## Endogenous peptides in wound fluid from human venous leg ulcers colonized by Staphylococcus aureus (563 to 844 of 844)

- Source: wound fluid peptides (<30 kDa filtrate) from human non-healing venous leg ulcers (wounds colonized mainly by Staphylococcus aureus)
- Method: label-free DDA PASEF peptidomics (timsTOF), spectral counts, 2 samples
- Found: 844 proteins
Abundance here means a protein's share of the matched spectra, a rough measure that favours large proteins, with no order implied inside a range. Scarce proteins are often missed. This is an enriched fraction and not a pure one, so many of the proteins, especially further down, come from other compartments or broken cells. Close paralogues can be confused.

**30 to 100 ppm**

| gene name | accession | protein |
| --- | --- | --- |
| AATK | Q6ZMQ8 | Serine/threonine-protein kinase LMTK1 |
| ABRACL | Q9P1F3 | Costars family protein ABRACL |
| ACLY | P53396 | ATP-citrate synthase |
| ACTR1B/ACTR1A | P42025 | Beta-centractin |
| AGL | P35573 | Glycogen debranching enzyme |
| AHCY | P23526 | Adenosylhomocysteinase |
| AKR1A1 | P14550 | Aldo-keto reductase family 1 member A1 |
| ALOX5 | P09917 | Polyunsaturated fatty acid 5-lipoxygenase |
| ANXA2 | P07355 | Annexin A2 |
| AP1G1 | O43747 | AP-1 complex subunit gamma-1 |
| AP1M1 | Q9BXS5 | AP-1 complex subunit mu-1 |
| APEH | P13798 | Acylamino-acid-releasing enzyme |
| APOD | P05090 | Apolipoprotein D |
| APPL1 | Q9UKG1 | DCC-interacting protein 13-alpha |
| ARF4/ARF3/ARF1/… | P18085 | ADP-ribosylation factor 4 |
| ARHGAP4 | P98171 | Rho GTPase-activating protein 4 |
| ARHGEF1 | Q92888 | Rho guanine nucleotide exchange factor 1 |
| ARHGEF6 | Q15052 | Rho guanine nucleotide exchange factor 6 |
| ATP6V1E1 | P36543 | V-type proton ATPase subunit E 1 |
| BLMH | Q13867 | Bleomycin hydrolase |
| C2 | P06681 | Complement C2 |
| C4BPA | P04003 | C4b-binding protein alpha chain |
| C5AR1 | P21730 | C5a anaphylatoxin chemotactic receptor 1 |
| CASP14 | P31944 | Caspase-14 |
| CCT5 | P48643 | T-complex protein 1 subunit epsilon |
| CCT8 | P50990 | T-complex protein 1 subunit theta |
| CD44 | P16070 | CD44 antigen |
| CFD | P00746 | Complement factor D |
| CFI | P05156 | Complement factor I |
| COL4A1 | P02462 | Collagen alpha-1(IV) chain |
| COMP | P49747 | Cartilage oligomeric matrix protein |
| CPNE1 | Q99829 | Copine-1 |
| CS | O75390 | Citrate synthase, mitochondrial |
| CSTB | P04080 | Cystatin-B |
| CTSA | P10619 | Lysosomal protective protein |
| CYFIP2 | Q96F07 | Cytoplasmic FMR1-interacting protein 2 |
| DEK | P35659 | Protein DEK |
| DSG1 | Q02413 | Desmoglein-1 |
| EIF3B | P55884 | Eukaryotic translation initiation factor 3 subunit B |
| EIF3F | O00303 | Eukaryotic translation initiation factor 3 subunit F |
| ELMO1 | Q92556 | Engulfment and cell motility protein 1 |
| ESD | P10768 | S-formylglutathione hydrolase |
| EZR | P15311 | Ezrin |
| F13A1 | P00488 | Coagulation factor XIII A chain |
| F5 | P12259 | Coagulation factor V |
| FBP1 | P09467 | Fructose-1,6-bisphosphatase 1 |
| FCGR3B | O75015 | Low affinity immunoglobulin gamma Fc region receptor III-B |
| FKBP1A | P62942 | Peptidyl-prolyl cis-trans isomerase FKBP1A |
| FPR1 | P21462 | fMet-Leu-Phe receptor |
| FPR2 | P25090 | N-formyl peptide receptor 2 |
| GBE1 | Q04446 | 1,4-alpha-glucan-branching enzyme |
| GFUS | Q13630 | GDP-L-fucose synthase |
| GGH | Q92820 | Gamma-glutamyl hydrolase |
| GMIP | Q9P107 | GEM-interacting protein |
| GMPPA | Q96IJ6 | Mannose-1-phosphate guanylyltransferase regulatory subunit alpha |
| GNAS | P63092 | Guanine nucleotide-binding protein G(s) subunit alpha isoforms short |
| GNAT3/GNAI2/GNAI3/… | A8MTJ3 | Guanine nucleotide-binding protein G(t) subunit alpha-3 |
| GNB1/GNB2 | P62873 | Guanine nucleotide-binding protein G(I)/G(S)/G(T) subunit beta-1 |
| GSS | P48637 | Glutathione synthetase |
| GSTM2 | P28161 | Glutathione S-transferase Mu 2 |
| HCK | P08631 | Tyrosine-protein kinase HCK |
| HDHD2 | Q9H0R4 | Haloacid dehalogenase-like hydrolase domain-containing protein 2 |
| HMGN3 | Q15651 | High mobility group nucleosome-binding domain-containing protein 3 |
| HNRNPH1 | P31943 | Heterogeneous nuclear ribonucleoprotein H |
| HNRNPH2 | P55795 | Heterogeneous nuclear ribonucleoprotein H2 |
| HNRNPL | P14866 | Heterogeneous nuclear ribonucleoprotein L |
| HNRNPM | P52272 | Heterogeneous nuclear ribonucleoprotein M |
| HPRT1 | P00492 | Hypoxanthine-guanine phosphoribosyltransferase |
| HSD17B11 | Q8NBQ5 | Estradiol 17-beta-dehydrogenase 11 |
| HSD17B12 | Q53GQ0 | Very-long-chain 3-oxoacyl-CoA reductase |
| HSDL2 | Q6YN16 | Hydroxysteroid dehydrogenase-like protein 2 |
| HSPA4 | P34932 | Heat shock 70 kDa protein 4 |
| IFI16 | Q16666 | Gamma-interferon-inducible protein 16 |
| IGHV1-69 | P01742 | Immunoglobulin heavy variable 1-69 |
| IGHV3-64D | A0A0J9YX35 | Immunoglobulin heavy variable 3-64D |
| IGKV1-39/IGKV1D-39 | P01597 | Immunoglobulin kappa variable 1-39 |
| IGKV1-5 | P01602 | Immunoglobulin kappa variable 1-5 |
| IGKV2-40/IGKV2D-40 | A0A087WW87 | Immunoglobulin kappa variable 2-40 |
| IGLC7 | A0M8Q6 | Immunoglobulin lambda constant 7 |
| IGLV2-23 | P01705 | Immunoglobulin lambda variable 2-23 |
| IGLV2-8 | P01709 | Immunoglobulin lambda variable 2-8 |
| IGLV3-9 | A0A075B6K5 | Immunoglobulin lambda variable 3-9 |
| IGLV6-57 | P01721 | Immunoglobulin lambda variable 6-57 |
| IL1B | P01584 | Interleukin-1 beta |
| ILF2 | Q12905 | Interleukin enhancer-binding factor 2 |
| IMPA1 | P29218 | Inositol monophosphatase 1 |
| IMPDH2 | P12268 | Inosine-5'-monophosphate dehydrogenase 2 |
| IQGAP2 | Q13576 | Ras GTPase-activating-like protein IQGAP2 |
| KCNAB2 | Q13303 | Voltage-gated potassium channel subunit beta-2 |
| KRT2 | P35908 | Keratin, type II cytoskeletal 2 epidermal |
| KRT72/KRT74 | Q14CN4 | Keratin, type II cytoskeletal 72 |
| LILRA3 | Q8N6C8 | Leukocyte immunoglobulin-like receptor subfamily A member 3 |
| LIMD2 | Q9BT23 | LIM domain-containing protein 2 |
| LRP1 | Q07954 | Prolow-density lipoprotein receptor-related protein 1 |
| LTB4R | Q15722 | Leukotriene B4 receptor 1 |
| MAP2K1 | Q02750 | Dual specificity mitogen-activated protein kinase kinase 1 |
| MAP2K2 | P36507 | Dual specificity mitogen-activated protein kinase kinase 2 |
| MAP4 | P27816 | Microtubule-associated protein 4 |
| MAPK1 | P28482 | Mitogen-activated protein kinase 1 |
| MMP2 | P08253 | 72 kDa type IV collagenase |
| MYH14 | Q7Z406 | Myosin-14 |
| NADK | O95544 | NAD kinase |
| NADSYN1 | Q6IA69 | Glutamine-dependent NAD(+) synthetase |
| P0DOX6 | P0DOX6 | Immunoglobulin mu heavy chain |
| PACSIN2 | Q9UNF0 | Protein kinase C and casein kinase substrate in neurons protein 2 |
| PDIA4 | P13667 | Protein disulfide-isomerase A4 |
| PFKL | P17858 | ATP-dependent 6-phosphofructokinase, liver type |
| PICALM | Q13492 | Phosphatidylinositol-binding clathrin assembly protein |
| PPP1CC | P36873 | Serine/threonine-protein phosphatase PP1-gamma catalytic subunit |
| PPP3CA | Q08209 | Protein phosphatase 3 catalytic subunit alpha |
| PRH1 | P02810 | Salivary acidic proline-rich phosphoprotein 1/2 |
| PRSS57 | Q6UWY2 | Serine protease 57 |
| PSMA1 | P25786 | Proteasome subunit alpha type-1 |
| PSMA7 | O14818 | Proteasome subunit alpha type-7 |
| PSMB2 | P49721 | Proteasome subunit beta type-2 |
| PSMB9 | P28065 | Proteasome subunit beta type-9 |
| PSMC3 | P17980 | 26S proteasome regulatory subunit 6A |
| PSME2 | Q9UL46 | Proteasome activator complex subunit 2 |
| PTBP3 | O95758 | Polypyrimidine tract-binding protein 3 |
| QPCT | Q16769 | Glutaminyl-peptide cyclotransferase |
| RAB1C/RAB1B | Q92928 | Putative Ras-related protein Rab-1C |
| RAB21 | Q9UL25 | Ras-related protein Rab-21 |
| RAB44 | Q7Z6P3 | Ras-related protein Rab-44 |
| RAB5C | P51148 | Ras-related protein Rab-5C |
| RAB6A | P20340 | Ras-related protein Rab-6A |
| RAB8B | Q92930 | Ras-related protein Rab-8B |
| RAD23B | P54727 | UV excision repair protein RAD23 homolog B |
| RALY | Q9UKM9 | RNA-binding protein Raly |
| RCSD1 | Q6JBY9 | CapZ-interacting protein |
| REEP5 | Q00765 | Receptor expression-enhancing protein 5 |
| RPL10A | P62906 | Large ribosomal subunit protein uL1 |
| RPL13A | P40429 | Large ribosomal subunit protein uL13 |
| RPL4 | P36578 | Large ribosomal subunit protein uL4 |
| RPL9 | P32969 | Large ribosomal subunit protein uL6 |
| RPN1 | P04843 | Dolichyl-diphosphooligosaccharide--protein glycosyltransferase subunit 1 |
| RPN2 | P04844 | Dolichyl-diphosphooligosaccharide--protein glycosyltransferase subunit 2 |
| RPS17 | P08708 | Small ribosomal subunit protein eS17 |
| RPS20 | P60866 | Small ribosomal subunit protein uS10 |
| RPS3 | P23396 | Small ribosomal subunit protein uS3 |
| RPS6 | P62753 | Small ribosomal subunit protein eS6 |
| RPS6KA3 | P51812 | Ribosomal protein S6 kinase alpha-3 |
| RPS8 | P62241 | Small ribosomal subunit protein eS8 |
| RPSA2/RPSA | A0A8I5KQE6 | Small ribosomal subunit protein uS2B |
| S100A7 | P31151 | Protein S100-A7 |
| S100P | P25815 | Protein S100-P |
| SARS1 | P49591 | Serine--tRNA ligase, cytoplasmic |
| SEC22B | O75396 | Vesicle-trafficking protein SEC22b |
| SEPTIN7 | Q16181 | Septin-7 |
| SERPINA7 | P05543 | Thyroxine-binding globulin |
| SLC25A24 | Q6NUK1 | Mitochondrial adenyl nucleotide antiporter SLC25A24 |
| SLC25A3 | Q00325 | Solute carrier family 25 member 3 |
| SLC25A5 | P05141 | ADP/ATP translocase 2 |
| SMCHD1 | A6NHR9 | Structural maintenance of chromosomes flexible hinge domain-containing protein 1 |
| SMR3B | P02814 | Submaxillary gland androgen-regulated protein 3B |
| SNCA | P37840 | Alpha-synuclein |
| SNRPD1 | P62314 | Small nuclear ribonucleoprotein Sm D1 |
| SP1 | P08047 | Transcription factor Sp1 |
| SPARC | P09486 | SPARC |
| SPTAN1 | Q13813 | Spectrin alpha chain, non-erythrocytic 1 |
| ST13 | P50502 | Hsc70-interacting protein |
| STK39 | Q9UEW8 | STE20/SPS1-related proline-alanine-rich protein kinase |
| STXBP2 | Q15833 | Syntaxin-binding protein 2 |
| TAP1 | Q03518 | Antigen peptide transporter 1 |
| TCP1 | P17987 | T-complex protein 1 subunit alpha |
| TMOD3 | Q9NYL9 | Tropomodulin-3 |
| TNFAIP8 | O95379 | Tumor necrosis factor alpha-induced protein 8 |
| TOM1 | O60784 | Target of Myb1 membrane trafficking protein |
| TSNAX | Q99598 | Translin-associated protein X |
| TWF2 | Q6IBS0 | Twinfilin-2 |
| TXNL1 | O43396 | Thioredoxin-like protein 1 |
| TYROBP | O43914 | TYRO protein tyrosine kinase-binding protein |
| U2AF2 | P26368 | Splicing factor U2AF 65 kDa subunit |
| UBE2V1 | Q13404 | Ubiquitin-conjugating enzyme E2 variant 1 |
| UGGT1 | Q9NYU2 | UDP-glucose:glycoprotein glucosyltransferase 1 |
| UNC13D | Q70J99 | Protein unc-13 homolog D |
| USP14 | P54578 | Ubiquitin carboxyl-terminal hydrolase 14 |
| VAPA | Q9P0L0 | Vesicle-associated membrane protein-associated protein A |
| WARS1 | P23381 | Tryptophan--tRNA ligase, cytoplasmic |

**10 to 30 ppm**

| gene | accession | description |
| --- | --- | --- |
| ACAT1 | P24752 | Acetyl-CoA acetyltransferase, mitochondrial |
| ALDOC | P09972 | Fructose-bisphosphate aldolase C |
| ANXA5 | P08758 | Annexin A5 |
| AP2A1 | O95782 | AP-2 complex subunit alpha-1 |
| AP2B1 | P63010 | AP-2 complex subunit beta |
| AP3B1 | O00203 | AP-3 complex subunit beta-1 |
| ARHGAP27 | Q6ZUM4 | Rho GTPase-activating protein 27 |
| ATIC | P31939 | Bifunctional purine biosynthesis protein ATIC |
| ATP5PO | P48047 | ATP synthase peripheral stalk subunit OSCP, mitochondrial |
| ATP6V1G1 | O75348 | V-type proton ATPase subunit G 1 |
| ATP8A1 | Q9Y2Q0 | Phospholipid-transporting ATPase IA |
| BAX | Q07812 | Apoptosis regulator BAX |
| BCL2L15 | Q5TBC7 | Bcl-2-like protein 15 |
| CA2 | P00918 | Carbonic anhydrase 2 |
| CACYBP | Q9HB71 | Calcyclin-binding protein |
| CAMP | P49913 | Cathelicidin antimicrobial peptide |
| CYP4F3 | Q08477 | Cytochrome P450 4F3 |
| DDRGK1 | Q96HY6 | DDRGK domain-containing protein 1 |
| DDX39A | O00148 | ATP-dependent RNA helicase DDX39A |
| DDX5/DDX17 | P17844 | Probable ATP-dependent RNA helicase DDX5 |
| DNAJA2 | O60884 | DnaJ homolog subfamily A member 2 |
| ECM1 | Q16610 | Extracellular matrix protein 1 |
| EEF1D | P29692 | Elongation factor 1-delta |
| EIF4A3 | P38919 | Eukaryotic initiation factor 4A-III |
| F9 | P00740 | Coagulation factor IX |
| FAU | P62861 | Ubiquitin-like FUBI-ribosomal protein eS30 fusion protein |
| FBL | P22087 | rRNA 2'-O-methyltransferase fibrillarin |
| FEN1 | P39748 | Flap endonuclease 1 |
| FLOT1 | O75955 | Flotillin-1 |
| FNBP1 | Q96RU3 | Formin-binding protein 1 |
| GNAQ | P50148 | Guanine nucleotide-binding protein G(q) subunit alpha |
| GPLD1 | P80108 | Phosphatidylinositol-glycan-specific phospholipase D |
| HNRNPA1L3/HNRNPA1/HNRNPA1L2 | A0A2R8Y4L2 | Heterogeneous nuclear ribonucleoprotein A1-like 3 |
| HNRNPUL1 | Q9BUJ2 | Heterogeneous nuclear ribonucleoprotein U-like protein 1 |
| IDH2 | P48735 | Isocitrate dehydrogenase [NADP], mitochondrial |
| IFIT1 | P09914 | Antiviral innate immune response effector IFIT1 |
| IFITM3 | Q01628 | Interferon-induced transmembrane protein 3 |
| IGHV1-69D/IGHV1-69 | A0A0B4J2H0 | Immunoglobulin heavy variable 1-69D |
| IGHV4-61/IGHV4-59/IGHV4-34 | A0A0C4DH41 | Immunoglobulin heavy variable 4-61 |
| IGHV5-51 | A0A0C4DH38 | Immunoglobulin heavy variable 5-51 |
| IGKV1-16 | P04430 | Immunoglobulin kappa variable 1-16 |
| IGKV1-17 | P01599 | Immunoglobulin kappa variable 1-17 |
| IGLV1-44 | P01699 | Immunoglobulin lambda variable 1-44 |
| IGLV3-21 | P80748 | Immunoglobulin lambda variable 3-21 |
| IL16 | Q14005 | Pro-interleukin-16 |
| KARS1 | Q15046 | Lysine--tRNA ligase |
| LCP2 | Q13094 | Lymphocyte cytosolic protein 2 |
| LMNB2 | Q03252 | Lamin-B2 |
| MAPK14 | Q16539 | Mitogen-activated protein kinase 14 |
| MECP2 | P51608 | Methyl-CpG-binding protein 2 |
| MOSPD2 | Q8NHP6 | Motile sperm domain-containing protein 2 |
| MT-CO1 | P00395 | Cytochrome c oxidase subunit 1 |
| NBEAL2 | Q6ZNJ1 | Neurobeachin-like protein 2 |
| NIT2 | Q9NQR4 | Omega-amidase NIT2 |
| NME2P1/NME1/NME2 | O60361 | Putative nucleoside diphosphate kinase |
| PABPC1 | P11940 | Polyadenylate-binding protein 1 |
| PAFAH1B1 | P43034 | Platelet-activating factor acetylhydrolase IB subunit beta |
| PCOLCE | Q15113 | Procollagen C-endopeptidase enhancer 1 |
| PHB2 | Q99623 | Prohibitin-2 |
| PIGR | P01833 | Polymeric immunoglobulin receptor |
| PPP2R2A | P63151 | Serine/threonine-protein phosphatase 2A 55 kDa regulatory subunit B alpha isoform |
| PRDX1 | Q06830 | Peroxiredoxin-1 |
| PRG4 | Q92954 | Proteoglycan 4 |
| PRKAR1A | P10644 | cAMP-dependent protein kinase type I-alpha regulatory subunit |
| PRKCB | P05771 | Protein kinase C beta type |
| PSMB1 | P20618 | Proteasome subunit beta type-1 |
| PSMB10 | P40306 | Proteasome subunit beta type-10 |
| PSME1 | Q06323 | Proteasome activator complex subunit 1 |
| PZP | P20742 | Pregnancy zone protein |
| QDPR | P09417 | Dihydropteridine reductase |
| RAB11A/RAB11B | P62491 | Ras-related protein Rab-11A |
| RASSF2 | P50749 | Ras association domain-containing protein 2 |
| RBM14 | Q96PK6 | RNA-binding protein 14 |
| RBM39 | Q14498 | RNA-binding protein 39 |
| RECQL | P46063 | ATP-dependent DNA helicase Q1 |
| RIGI | O95786 | Antiviral innate immune response receptor RIG-I |
| RNASEK | Q6P5S7 | Ribonuclease kappa |
| RPL27 | P61353 | Large ribosomal subunit protein eL27 |
| RPL30 | P62888 | Large ribosomal subunit protein eL30 |
| RPLP0 | P05388 | Large ribosomal subunit protein uL10 |
| RPS2 | P15880 | Small ribosomal subunit protein uS5 |
| RPS23 | P62266 | Small ribosomal subunit protein uS12 |
| RPS4X | P62701 | Small ribosomal subunit protein eS4, X isoform |
| RPS5 | P46782 | Small ribosomal subunit protein uS7 |
| SAMSN1 | Q9NSI8 | SAM domain-containing protein SAMSN-1 |
| SEC23A | Q15436 | Protein transport protein Sec23A |
| SEPTIN2/SEPTIN7 | Q15019 | Septin-2 |
| SERPINB3/SERPINB4 | P29508 | Serpin B3 |
| SF3B1 | O75533 | Splicing factor 3B subunit 1 |
| SMYD2 | Q9NRG4 | N-lysine methyltransferase SMYD2 |
| SNX2 | O60749 | Sorting nexin-2 |
| SNX27 | Q96L92 | Sorting nexin-27 |
| STIP1 | P31948 | Stress-induced-phosphoprotein 1 |
| STK4 | Q13043 | Serine/threonine-protein kinase 4 |
| SULT1B1 | O43704 | Sulfotransferase 1B1 |
| TBCB | Q99426 | Tubulin-folding cofactor B |
| TMA7 | Q9Y2S6 | Translation machinery-associated protein 7 |
| TMPRSS11E | Q9UL52 | Transmembrane protease serine 11E |
| TOP1 | P11387 | DNA topoisomerase 1 |
| TPP1 | O14773 | Tripeptidyl-peptidase 1 |
| USO1 | O60763 | General vesicular transport factor p115 |
| VARS1 | P26640 | Valine--tRNA ligase |
| VPS29 | Q9UBQ0 | Vacuolar protein sorting-associated protein 29 |
| WIPI1 | Q5MNZ9 | WD repeat domain phosphoinositide-interacting protein 1 |